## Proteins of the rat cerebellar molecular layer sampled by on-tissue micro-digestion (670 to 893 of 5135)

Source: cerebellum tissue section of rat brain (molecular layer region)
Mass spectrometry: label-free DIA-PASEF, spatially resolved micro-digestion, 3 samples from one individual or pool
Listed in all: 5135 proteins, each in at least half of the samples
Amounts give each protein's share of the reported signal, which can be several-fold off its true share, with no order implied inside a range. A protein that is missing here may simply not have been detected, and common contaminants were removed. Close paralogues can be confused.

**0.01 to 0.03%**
Abhd14b (Putative protein-lysine deacylase ABHD14B); Abhd16a (Phosphatidylserine lipase ABHD16A); Abi1 (Abl interactor 1); Abi2 (Abl-interactor 2); Ablim2 (Actin-binding LIM protein 2); Acad9 (Complex I assembly factor ACAD9, mitochondrial); Acly (ATP-citrate synthase); Adap1 (ArfGAP with dual PH domains 1); Afg3l2 (AFG3 like matrix AAA peptidase subunit 2); Ahnak (AHNAK nucleoprotein); Aifm1 (Apoptosis-inducing factor 1, mitochondrial); Aip (AH receptor-interacting protein); Ajm1; Ak2 (Adenylate kinase 2, mitochondrial); Akap12 (A-kinase anchor protein 12); Aldh4a1 (Delta-1-pyrroline-5-carboxylate dehydrogenase, mitochondrial); Ap2s1 (AP-2 complex subunit sigma); Ap3m2 (AP-3 complex subunit mu-2); Aprt (Adenine phosphoribosyltransferase); Arhgap26 (Rho GTPase-activating protein 26); Arhgef33 (Rho guanine nucleotide exchange factor 33); Arl3 (ADP-ribosylation factor-like protein 3); Arl6ip5 (PRA1 family protein 3); Arl8b (ADP-ribosylation factor-like protein 8B); Arpc5 (Actin-related protein 2/3 complex subunit 5); Atic (Bifunctional purine biosynthesis protein ATIC); Atp1a4 (Sodium/potassium-transporting ATPase subunit alpha-4); Atp2b4 (Plasma membrane calcium-transporting ATPase 4).
Bles03 (UPF0696 protein C11orf68 homolog); Cacna2d2 (Voltage-dependent calcium channel subunit alpha-2/delta-2); Cadm4 (Cell adhesion molecule 4); Cbln3 (Similar to CBLN3 (Predicted)); Cbs (Cystathionine beta-synthase); Cdc37 (Hsp90 co-chaperone Cdc37); Cdk5 (Cyclin-dependent kinase 5); Cep76 (Centrosomal protein of 76 kDa); Cfl2 (Cofilin 2, muscle (Predicted), isoform CRA_b); Cisd1 (CDGSH iron-sulfur domain-containing protein 1); Clasp2 (CLIP-associating protein 2); Cops4 (COP9 signalosome complex subunit 4); Cstb (Cystatin-B); Cul5 (Cullin-5); Cyrib (CYFIP related Rac1 interactor B); Cyth2 (Cytohesin-2); Dagla (Diacylglycerol lipase-alpha); Dctn1 (Dynactin subunit 1); Dctn3 (Dynactin 3-like 1); Ddah2 (Putative hydrolase DDAH2); Ddost (Dolichyl-diphosphooligosaccharide--protein glycosyltransferase 48 kDa subunit); Ddx6 (Probable ATP-dependent RNA helicase DDX6); Dhx9 (ATP-dependent RNA helicase A); Dlg4 (Disks large homolog 4); Dnaja3 (DnaJ homolog subfamily A member 3, mitochondrial); Dtna (Dystrobrevin, alpha); Dync1i1 (Cytoplasmic dynein 1 intermediate chain 1); Echdc1 (Ethylmalonyl-CoA decarboxylase).
Eef1b2 (Elongation factor 1-beta); Efhd2 (EF-hand domain-containing protein D2); Eif5 (Eukaryotic translation initiation factor 5); Elavl1 (ELAV-like protein 1); Erlin2 (Erlin-2); Fabp7 (Fatty acid-binding protein, brain); Fdxr (NADPH:adrenodoxin oxidoreductase, mitochondrial); Fga (Fibrinogen alpha chain); Fscn1 (Fascin); Fubp1 (Far upstream element-binding protein 1); G6pdx (Glucose-6-phosphate 1-dehydrogenase); Gas7 (Growth arrest-specific protein 7); Gbe1 (1,4-alpha-glucan-branching enzyme); Gdap1 (Ganglioside-induced differentiation-associated protein 1); Glod4 (Glyoxalase domain-containing protein 4); Glrx3 (Glutaredoxin-3); Gmfb (Glia maturation factor beta); Gnai3 (Guanine nucleotide-binding protein G(i) subunit alpha-3); Gnas (Guanine nucleotide-binding protein G(s) subunit alpha isoforms short); Gnaz (Guanine nucleotide-binding protein G(z) subunit alpha); Gng2 (Guanine nucleotide-binding protein subunit gamma); Gprc5b (G protein-coupled receptor, class C, group 5, member B); Gpt (Alanine aminotransferase 1); Grb2 (Growth factor receptor-bound protein 2); Grid2ip (Delphilin); Grk2 (Beta-adrenergic receptor kinase 1); Gstm3 (Glutathione S-transferase); H1-1 (Histone H1.1).
H2az1 (Histone H2A.Z); Hadha (Trifunctional enzyme subunit alpha, mitochondrial); Hadhb (Trifunctional enzyme subunit beta, mitochondrial); Hmgcs2 (Hydroxymethylglutaryl-CoA synthase, mitochondrial); Hnrnpa0 (Heterogeneous nuclear ribonucleoprotein A0); Hnrnpul2 (Heterogeneous nuclear ribonucleoprotein U-like protein 2); Hpcal1 (Hippocalcin-like protein 1); Hsd17b12 (Very-long-chain 3-oxoacyl-CoA reductase); Idh2 (Isocitrate dehydrogenase [NADP], mitochondrial); Ilf2 (Interleukin enhancer-binding factor 2); Inpp1 (Inositol polyphosphate 1-phosphatase); Inpp4a (Inositol polyphosphate-4-phosphatase type I A); Iqsec1 (IQ motif and SEC7 domain-containing protein 1); Irgq (Immunity-related GTPase Q); Ivd (Isovaleryl-CoA dehydrogenase, mitochondrial); Kbtbd11 (Similar to mKIAA0711 protein (Predicted)); Khdrbs1 (KH domain-containing, RNA-binding, signal transduction-associated protein 1); Kif5b (Kinesin-1 heavy chain); Lgalsl (Galectin); Lmnb1 (Lamin-B1); Lrrc59 (Leucine-rich repeat-containing protein 59); Madd (MAP kinase-activating death domain protein); Maob (Amine oxidase [flavin-containing] B); Map1s (Microtubule-associated protein 1S); Map2k4 (Dual specificity mitogen-activated protein kinase kinase 4); Map6d1 (MAP6 domain-containing protein 1); Map7d1 (MAP7 domain-containing protein 1); Mapre1 (Microtubule-associated protein RP/EB family member 1).
Mapre3 (Microtubule-associated protein RP/EB family member 3); Mdp1 (Magnesium-dependent phosphatase 1); Mesd (LRP chaperone MESD); Mff (Mitochondrial fission factor); Micos13 (MICOS complex subunit MIC13); Mpp1 (55 kDa erythrocyte membrane protein); Mpp2 (MAGUK p55 subfamily member 2); Mtdh (Protein LYRIC); Myh9 (Myosin-9); Myo6 (Unconventional myosin-VI); Nap1l4 (Nucleosome assembly protein 1-like 4); Ndufb6 (NADH dehydrogenase [ubiquinone] 1 beta subcomplex subunit 6); Ndufs2 (NADH dehydrogenase [ubiquinone] iron-sulfur protein 2, mitochondrial); Nedd8 (Ubiquitin-like protein NEDD8); Nherf1 (Na(+)/H(+) exchange regulatory cofactor NHE-RF1); Nnt (NAD(P) transhydrogenase, mitochondrial); Nono (Non-POU domain-containing octamer-binding protein); Npm1 (Nucleophosmin); Nutf2 (Nuclear transport factor 2); Omg (Oligodendrocyte-myelin glycoprotein); Oscp1; Padi2 (Protein-arginine deiminase type-2); Pafah1b1 (Platelet-activating factor acetylhydrolase IB subunit alpha); Pclo (Protein piccolo); Pdcd5 (Programmed cell death protein 5); Pgd (6-phosphogluconate dehydrogenase, decarboxylating); Pgls (6-phosphogluconolactonase); Pgm1 (Phosphoglucomutase-1).
Pgm3 (Phosphoacetylglucosamine mutase); Phyhipl (Phytanoyl-CoA hydroxylase-interacting protein-like); Pi4ka (Phosphatidylinositol 4-kinase alpha); Pip5k1c (Phosphatidylinositol 4-phosphate 5-kinase type-1 gamma); Pitpna (Phosphatidylinositol transfer protein alpha isoform); Pkp4; Ppa2; Ppm1b (Protein phosphatase 1B); Ppme1 (Protein phosphatase methylesterase 1); Ppp1ca (Serine/threonine-protein phosphatase PP1-alpha catalytic subunit); Ppp2cb (Serine/threonine-protein phosphatase 2A catalytic subunit beta isoform); Prdx3 (Thioredoxin-dependent peroxide reductase, mitochondrial); Prkaca (cAMP-dependent protein kinase catalytic subunit alpha); Prpf19 (Pre-mRNA-processing factor 19); Psma1 (Proteasome subunit alpha type-1); Psma4 (Proteasome subunit alpha type-4); Psma6 (Proteasome subunit alpha type-6); Psmb6 (Proteasome subunit beta type-6); Psmd12 (26S proteasome non-ATPase regulatory subunit 12); Psmd3 (26S proteasome non-ATPase regulatory subunit 3); Psmd4 (26S proteasome non-ATPase regulatory subunit 4); Pspc1 (Paraspeckle component 1); Pura (Purine rich element binding protein A); Pycr3 (Pyrroline-5-carboxylate reductase 3); Rab1A (Ras-related protein Rab-1A); Rab7a (Ras-related protein Rab-7a); Rabl6 (Rab-like protein 6); Rbm14 (RNA-binding protein 14).
Reep5 (Receptor expression-enhancing protein 5); Rims1 (Regulating synaptic membrane exocytosis protein 1); Rmdn3 (Regulator of microtubule dynamics protein 3); Rock2 (Rho-associated protein kinase 2); Rpl12 (Large ribosomal subunit protein uL11); Rpl23a (Large ribosomal subunit protein uL23); Rpl24 (Large ribosomal subunit protein eL24); Rpl31 (Large ribosomal subunit protein eL31); Rplp1 (Large ribosomal subunit protein P1); Rps13 (Small ribosomal subunit protein uS15); Rps26 (Small ribosomal subunit protein eS26); Rps6ka1 (Ribosomal protein S6 kinase alpha-1); Rps9 (Small ribosomal subunit protein uS4); Rtn3 (Reticulon-3); Samm50 (Sorting and assembly machinery component 50 homolog); Sars1 (Serine--tRNA ligase, cytoplasmic); Sdha (Succinate dehydrogenase [ubiquinone] flavoprotein subunit, mitochondrial); Sec24c (SEC24 homolog C, COPII coat complex component); Septin2 (Septin-2); Sf3b3 (Splicing factor 3B subunit 3); Sfxn5 (Sideroflexin-5); Shank2 (SH3 and multiple ankyrin repeat domains protein 2); Slc2a1 (Solute carrier family 2, facilitated glucose transporter member 1); Slc6a11 (Sodium- and chloride-dependent GABA transporter 3); Snd1 (Staphylococcal nuclease domain-containing protein 1); Snx12; Snx2; Sparc (SPARC).
Stat1 (Signal transducer and activator of transcription 1); Stmn2 (Stathmin-2); Strn4; Stub1 (E3 ubiquitin-protein ligase CHIP); Stx12 (Syntaxin-12); Syngr3 (Synaptogyrin); Tardbp (TAR DNA-binding protein 43); Tbc1d10b (TBC1 domain family, member 10b (Predicted)); Tbca (Tubulin-specific chaperone A); Tceal6 (Transcription elongation factor A like 3); Tfg (RCG52996, isoform CRA_a); Tmem163 (Transmembrane protein 163); Tmx4 (Thioredoxin-related transmembrane protein 4); Tollip (Toll-interacting protein); Trim2 (Tripartite motif-containing protein 2); Trim28 (Transcription intermediary factor 1-beta); Tubb2b (Tubulin beta-2B chain); Ube2i (SUMO-conjugating enzyme UBC9); Uchl3 (Ubiquitin carboxyl-terminal hydrolase isozyme L3); Ufm1 (Ubiquitin-fold modifier 1); Vamp1 (Vesicle-associated membrane protein 1); Vapb (Vesicle-associated membrane protein-associated protein B); Vma21 (Similar to 2610030H06Rik protein (Predicted), isoform CRA_b); Wars1 (Tryptophan--tRNA ligase, cytoplasmic); Wasf1 (Actin-binding protein WASF1); Wbp2 (WW domain-binding protein 2); Wdr7 (WD repeat-containing protein 7); Zbtb8os (Protein archease).